Danio rerio Prefoldin subunit 4 (pfdn4)

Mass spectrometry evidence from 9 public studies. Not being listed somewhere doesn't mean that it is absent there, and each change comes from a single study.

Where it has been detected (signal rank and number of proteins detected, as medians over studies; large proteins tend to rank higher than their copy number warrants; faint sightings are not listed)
endothelial cells — no. 310 of 2000 (1 study)
embryo — no. 790 of 3800 (1 study)
larval trunk — no. 1300 of 5700 (1 study)
liver — no. 1900 of 5200 (1 study)
sperm — no. 1900 of 4700 (1 study)
eye — no. 1700 of 2700 (1 study)
larva — no. 2600 of 6000 (1 study)
ventricle — no. 2600 of 5000 (1 study)
atrium — no. 2700 of 5300 (1 study)
PAC2 cells — no. 4000 of 6400 (1 study)

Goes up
zebrafish PAC2 embryonic cell line cultured cells; day 14 (stationary phase) vs day 8 (exponential phase): 1.9x (n=4)